== TG O-20:1_16:0_16:0 ==

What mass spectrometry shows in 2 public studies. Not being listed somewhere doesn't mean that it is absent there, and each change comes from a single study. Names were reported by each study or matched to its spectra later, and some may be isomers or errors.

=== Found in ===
• adrenal gland (Mus musculus) | 1 study
• brown adipose tissue (Mus musculus) | 1 study
• liver (Mus musculus) | 1 study

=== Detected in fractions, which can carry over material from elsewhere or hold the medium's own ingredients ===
• skeletal muscle, mitochondria (Mus musculus) | 1 study

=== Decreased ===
• liver of 8-10 week old male C57BL/6J mice; Fads2 knockout vs wild type: 2.8-fold (n=3)